Pseudomonas aeruginosa PA0368 AB hydrolase-1 domain-containing protein

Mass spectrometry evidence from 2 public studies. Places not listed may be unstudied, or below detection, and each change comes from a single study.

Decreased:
Pseudomonas aeruginosa cultured in LB medium to early stationary phase | oxaborole-resistant mutant 10 vs wild type | 1.6x (n=4)

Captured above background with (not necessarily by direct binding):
streptavidin enrichments of D3 probe-labelled proteins from Pseudomonas aeruginosa PAO1 cells | 20 µM D3 probe enrichment vs DMSO | 7.1x (n=4)
streptavidin enrichments of D3 probe-labelled proteins from Pseudomonas aeruginosa PAO1 cells | 50 µM D3 probe enrichment vs DMSO | 8.1x (n=4)
streptavidin enrichments of D3 probe-labelled proteins from Pseudomonas aeruginosa PAO1 cells | 100 µM D3 probe enrichment vs DMSO | 7.3x (n=4)